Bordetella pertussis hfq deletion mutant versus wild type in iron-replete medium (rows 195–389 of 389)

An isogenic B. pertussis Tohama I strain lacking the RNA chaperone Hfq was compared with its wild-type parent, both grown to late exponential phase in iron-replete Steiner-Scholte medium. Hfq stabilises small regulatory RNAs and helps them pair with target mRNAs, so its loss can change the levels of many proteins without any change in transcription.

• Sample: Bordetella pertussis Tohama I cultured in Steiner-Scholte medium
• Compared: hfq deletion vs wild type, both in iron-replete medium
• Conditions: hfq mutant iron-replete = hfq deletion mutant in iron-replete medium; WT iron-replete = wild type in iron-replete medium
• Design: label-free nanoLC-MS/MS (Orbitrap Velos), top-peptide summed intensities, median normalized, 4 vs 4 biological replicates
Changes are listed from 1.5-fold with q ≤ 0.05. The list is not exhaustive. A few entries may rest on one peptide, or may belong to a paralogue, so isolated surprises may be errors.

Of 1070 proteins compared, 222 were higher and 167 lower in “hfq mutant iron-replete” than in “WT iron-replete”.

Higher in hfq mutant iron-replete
LysR-family transcriptional regulator (BP3503): 3.2×, 4/4 agree; Molybdenum cofactor guanylyltransferase (mobA): 3.2×, 4/4 agree; Cysteine dioxygenase (BP3320): 3.2×, 4/4 agree; Oxidoreductase (BP1581): 3.2×, 4/4 agree; Exported protein (BP0334): 2.9×, 4/4 agree; Leu/ile/val-binding protein (livJ): 2.9×, 4/4 agree; Acetyltransferase (BP3524): 2.8×, 4/4 agree; Pertussis toxin subunit 3 (ptxC): 2.8×, 4/4 agree; Glutamate synthase [NADPH] small chain (BP3754): 2.7×, 4/4 agree; TRAP transporter small permease protein (BP0596): 2.7×, 4/4 agree; Probable LysR-family transcriptional regulator (BP0433): 2.6×, 4/4 agree; Uncharacterized protein (BP2233): 2.6×, 4/4 agree; Probable short-chain dehydrogenase (BP1163): 2.6×, 4/4 agree; Acetyl-coenzyme A carboxylase carboxyl transferase subunit beta (accD): 2.6×, 4/4 agree; Periplasmic solute-binding protein (smoM): 2.6×, 4/4 agree; site-specific DNA-methyltransferase (adenine-specific) (BP3116): 2.5×, 4/4 agree; Pertussis toxin subunit 2 (ptxB): 2.5×, 4/4 agree; Exported protein (BP1900): 2.5×, 4/4 agree; Exported protein (BP2535): 2.4×, 4/4 agree; Glutathione hydrolase proenzyme (ggt): 2.4×, 4/4 agree; Exported protein (BP0250): 2.4×, 4/4 agree; Glutamate synthase [NADPH] large chain (gltB): 2.4×, 4/4 agree; Thiol:disulfide interchange protein DsbA (dsbA): 2.4×, 4/4 agree.
Substrate-CoA ligase (BP0624): 2.3×, 4/4 agree; Glutathione-binding protein GsiB (BP2396): 2.3×, 4/4 agree; SCO1/SenC family protein (BP3734): 2.3×, 4/4 agree; Lipopolysaccharide export system ATP-binding protein LptB (BP0697): 2.3×, 4/4 agree; Extracellular solute-binding protein (BP3862): 2.3×, 4/4 agree; RNA polymerase-binding transcription factor DksA (dksA): 2.3×, 4/4 agree; Phosphoribosylformylglycinamidine synthase (purL): 2.2×, 4/4 agree; Pyruvate dehydrogenase E1 beta subunit (BP0628): 2.2×, 4/4 agree; PIN domain-containing protein (BP2788): 2.2×, 4/4 agree; Ferric uptake regulation protein (fur): 2.2×, 4/4 agree; Ribonucleoside-diphosphate reductase (nrdA): 2.2×, 4/4 agree; Pertussis toxin subunit 4 (ptxD): 2.1×, 4/4 agree; Pertussis toxin subunit 1 (ptxA): 2.1×, 4/4 agree; Signal recognition particle receptor FtsY (ftsY): 2.1×, 4/4 agree; Glutamine-dependent NAD(+) synthetase (nadE): 2.1×, 4/4 agree; Electron transfer flavoprotein-ubiquinone oxidoreductase (BP2403): 2×, 4/4 agree; TIM-barrel domain-containing protein (BP1204): 2×, 4/4 agree; Membrane protein insertase YidC (yidC): 2×, 4/4 agree; Exported protein (BP1480): 2×, 4/4 agree; Probable extracellular solute-binding protein (BP0121): 2×, 4/4 agree; Iron-sulfur cluster carrier protein (BP0182): 2×, 4/4 agree; fumarylacetoacetase (fahA): 2×, 4/4 agree; Exported protein (BP3761): 1.9×, 4/4 agree.
Probable short-chain dehydrogenase (BP0813): 1.9×, 4/4 agree; Exported protein (BP1887): 1.9×, 4/4 agree; Arginine--tRNA ligase (argS): 1.9×, 4/4 agree; UDP-N-acetylmuramoylalanine--D-glutamate ligase (murD): 1.9×, 4/4 agree; Dermonecrotic toxin (dnt): 1.9×, 4/4 agree; Exported protein (BP3575): 1.9×, 4/4 agree; Exported protein (BP3440): 1.9×, 4/4 agree; sn-glycerol-3-phosphate-binding periplasmic protein UgpB (ugpB): 1.9×, 4/4 agree; GTPase Obg (obg): 1.9×, 4/4 agree; histidine kinase (BP1092): 1.9×, 4/4 agree; Virulence sensor protein BvgS (bvgS): 1.9×, 4/4 agree; Nucleotide-binding protein BP0690 (BP0690): 1.8×, 4/4 agree; Glyoxalase-like domain-containing protein (BP3013): 1.8×, 4/4 agree; Glutaredoxin (BP0680): 1.8×, 4/4 agree; 3-phosphoshikimate 1-carboxyvinyltransferase (aroA): 1.8×, 4/4 agree; Exported protein (BP3827): 1.8×, 4/4 agree; Large ribosomal subunit protein bL25 (rplY): 1.7×, 4/4 agree; Gamma-glutamyl phosphate reductase (proA): 1.7×, 4/4 agree; NADH-quinone oxidoreductase subunit N (nuoN): 1.7×, 4/4 agree; Sec translocon accessory complex subunit YajC (BP1047): 1.7×, 4/4 agree; Exported protein (BP3467): 1.7×, 4/4 agree; 3-methylmercaptopropionyl-CoA dehydrogenase (BP0964): 1.7×, 4/4 agree; Integrase (BP0502): 1.7×, 4/4 agree.
Exported protein (BP0561): 1.7×, 4/4 agree; D-isomer specific 2-hydroxyacid dehydrogenase (BP3543): 1.7×, 4/4 agree; Phenylacetate-coenzyme A ligase (paaK): 1.7×, 4/4 agree; Glutamine transport ATP-binding protein (glnQ): 1.6×, 4/4 agree; Lipopolysaccharide biosynthesis protein (bplC): 1.6×, 4/4 agree; Zinc protease (BP2497): 1.6×, 4/4 agree; Threonine synthase (thrC): 1.6×, 4/4 agree; Probable acyl-CoA dehydrogenase (BP1445): 1.6×, 4/4 agree; Uncharacterized protein (BP2581): 1.6×, 4/4 agree; Aminohydrolase (BP3063): 1.6×, 4/4 agree; UDP-3-O-acyl-N-acetylglucosamine deacetylase (lpxC): 1.6×, 4/4 agree; Ancillary SecYEG translocon subunit (BP2197): 1.6×, 4/4 agree; Acetolactate synthase small subunit (ilvH): 1.6×, 4/4 agree; DNA topoisomerase (topB): 1.6×, 4/4 agree; Peptidoglycan-binding protein (BP1746): 1.6×, 4/4 agree; HPr kinase/phosphorylase (hprK): 1.6×, 4/4 agree; Acetyl-coenzyme A synthetase (acsA): 1.6×, 4/4 agree; Serotype 2 fimbrial subunit (fim2): 1.5×, 4/4 agree; Methylenetetrahydrofolate reductase (BP3066): 1.5×, 4/4 agree; Exported protein (BP1561): 1.5×, 4/4 agree; Cold shock-like protein CspA (BP2757): 1.5×, 4/4 agree; Multifunctional fusion protein (murE): 1.5×, 4/4 agree; DNA gyrase subunit B (gyrB): 1.5×, 4/4 agree.
Transcription termination/antitermination protein NusG (nusG): 1.5×, 4/4 agree.

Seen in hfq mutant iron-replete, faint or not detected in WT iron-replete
UvrABC system protein B (uvrB): 4/4 replicates; Extracellular solute-binding protein (BP3159): 4/4 replicates; Probable transcriptional regulator (BP0533): 4/4 replicates; ABC-transport protein, ATP-binding component (BP1707): 4/4 replicates; Exported protein (BP3402): 4/4 replicates; Oxidoreductase (BP0901): 4/4 replicates; Periplasmic solute-binding protein (BP3674): 4/4 replicates; CENP-V/GFA domain-containing protein (BP1512): 4/4 replicates; Ribonuclease G (BP2317): 4/4 replicates; DNA mismatch repair protein MutL (mutL): 4/4 replicates; Membrane protein (BP0398): 4/4 replicates; Uroporphyrinogen decarboxylase (hemE): 4/4 replicates; Peptidoglycan D,D-transpeptidase FtsI (ftsI): 4/4 replicates; Probable GntR-family transcriptional regulator (BP0776): 4/4 replicates; Putative NAD(P)H nitroreductase (BP2703): 4/4 replicates; Exported protein (BP0735): 4/4 replicates; Ribosomal RNA small subunit methyltransferase I (rsmI): 4/4 replicates; Phospholipase D protein (BP3092): 4/4 replicates; Adenosylmethionine-8-amino-7-oxononanoate aminotransferase (bioA): 4/4 replicates; Exported protein (BP0184): 4/4 replicates.
Metallo-beta-lactamase family protein (BP0442): 4/4 replicates; Exported protein (BP3867): 4/4 replicates; DNA primase (dnaG): 4/4 replicates; 4-hydroxythreonine-4-phosphate dehydrogenase (BP2789): 4/4 replicates; Transferase (BP2325): 4/4 replicates; Uncharacterized protein (BP3511): 4/4 replicates; SAM-dependent MTase RsmB/NOP-type domain-containing protein (BP1756): 4/4 replicates; MarR-family transcriptional regulator (BP1946): 4/4 replicates; Binding-protein-dependent transport protein (Periplasmic) (BP3237): 4/4 replicates; Conserved hypothetical lipoprotein (BP2341): 4/4 replicates; [Ribosomal protein bS18]-alanine N-acetyltransferase (rimI): 4/4 replicates; Probable TetR-family transcriptional regulator (BP1924): 4/4 replicates.

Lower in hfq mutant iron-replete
Formyl-CoA transferase (BP1305): 2.2×, 4/4 agree; UTP--glucose-1-phosphate uridylyltransferase (BP3403): 2.2×, 4/4 agree; GTP cyclohydrolase FolE2 (folE2): 2.2×, 4/4 agree; ATP-dependent clp protease ATP-binding (clpA): 2.2×, 4/4 agree; Exported protein (BP2534): 2.2×, 4/4 agree; Lon protease (lon): 2.1×, 4/4 agree; Replication-associated recombination protein A (BP2471): 2×, 4/4 agree; Membrane protein (BP3651): 2×, 4/4 agree; GTPase Era (era): 2×, 4/4 agree; Ribonuclease E (rne): 2×, 4/4 agree; Probable enoyl-CoA hydratase/isomerase (BP0627): 1.9×, 4/4 agree; Probable chromosome partitioning protein ParB (parB): 1.9×, 4/4 agree.
Amidophosphoribosyltransferase (purF): 1.9×, 4/4 agree; oligopeptidase A (prlC): 1.9×, 4/4 agree; Glutathione S-transferase (gst): 1.9×, 4/4 agree; Nucleoid-associated protein BP1550 (BP1550): 1.9×, 4/4 agree; Uracil phosphoribosyltransferase (upp): 1.8×, 4/4 agree; ATP-dependent protease ATPase subunit HslU (hslU): 1.8×, 4/4 agree; Glutamine-binding periplasmic protein (BP1852): 1.8×, 4/4 agree; Lysine--tRNA ligase (lysS): 1.8×, 4/4 agree; Arsenate reductase (arsC): 1.8×, 4/4 agree; Chaperone protein ClpB (clpB): 1.8×, 4/4 agree; Chaperone protein DnaK (dnaK): 1.7×, 4/4 agree; PhoH-like protein (BP1040): 1.7×, 4/4 agree.
Dihydroorotase (pyrC): 1.7×, 4/4 agree; Homoserine kinase (thrB): 1.7×, 4/4 agree; Phosphate acyltransferase (plsX): 1.7×, 4/4 agree; Exopolyphosphatase (ppx): 1.7×, 4/4 agree; Pantothenate synthetase (panC): 1.7×, 4/4 agree; Lipoprotein (BP1296): 1.7×, 4/4 agree; Sulfurtransferase (BP2280): 1.7×, 4/4 agree; Thiazole synthase (thiG): 1.7×, 4/4 agree; Thiamine-pyrophosphate-requiring enzyme (BP1535): 1.7×, 4/4 agree; Carbamoyl phosphate synthase large chain (carB): 1.7×, 4/4 agree; Co-chaperonin GroES (groES): 1.7×, 4/4 agree; Protein GrpE (grpE): 1.7×, 4/4 agree.
Glycine--tRNA ligase beta subunit (glyS): 1.6×, 4/4 agree; Aspartate carbamoyltransferase (pyrB): 1.6×, 4/4 agree; Probable cytosol aminopeptidase (pepA): 1.6×, 4/4 agree; 2-oxoglutarate dehydrogenase E1 component (odhA): 1.6×, 4/4 agree; Succinate--CoA ligase [ADP-forming] subunit alpha (sucD): 1.6×, 4/4 agree; Aspartate-semialdehyde dehydrogenase (asd): 1.6×, 4/4 agree; Cysteine synthase (cysM): 1.6×, 4/4 agree; 3-isopropylmalate dehydrogenase (leuB): 1.6×, 4/4 agree; Dihydrolipoyl dehydrogenase (odhL): 1.5×, 4/4 agree; ADP-dependent (S)-NAD(P)H-hydrate dehydratase (nnrD): 1.5×, 4/4 agree.

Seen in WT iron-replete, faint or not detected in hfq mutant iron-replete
Isoprenyl transferase (uppS): 4/4 replicates; Peptidase (BP3588): 4/4 replicates; HlyD family secretion protein (BP3815): 4/4 replicates; Integral membrane protein (BP2986): 4/4 replicates; TetR-family transcriptional regulator (BP0617): 4/4 replicates; Oligoribonuclease (orn): 4/4 replicates; Endonuclease (BP0369): 4/4 replicates; Phospholipase A1 (BP0878): 4/4 replicates; Glycine dehydrogenase (decarboxylating) (gcvP): 4/4 replicates; tRNA modification GTPase MnmE (mnmE): 4/4 replicates; N-acetyltransferase domain-containing protein (BP2177): 4/4 replicates; Conserved exported protein (BP3253): 4/4 replicates; GntR family regulatory protein (BP3547): 4/4 replicates; Xaa-Pro aminopeptidase (BP3411): 4/4 replicates; Aspartyl/glutamyl-tRNA(Asn/Gln) amidotransferase subunit C (gatC): 4/4 replicates; GTPase HflX (hflX): 4/4 replicates; Phytoene synthase (BP1219): 4/4 replicates; SAM-dependent MTase RsmB/NOP-type domain-containing protein (BP0569): 4/4 replicates; Ribosomal RNA small subunit methyltransferase A (rsmA): 4/4 replicates; Cobalamin adenosyltransferase (BP3090): 4/4 replicates; SAM-dependent methyltransferase (BP3058): 4/4 replicates; AB hydrolase-1 domain-containing protein (BP3401): 4/4 replicates.
IclR-family regulatory protein (BP2645): 4/4 replicates; Membrane protein (BP3800): 4/4 replicates.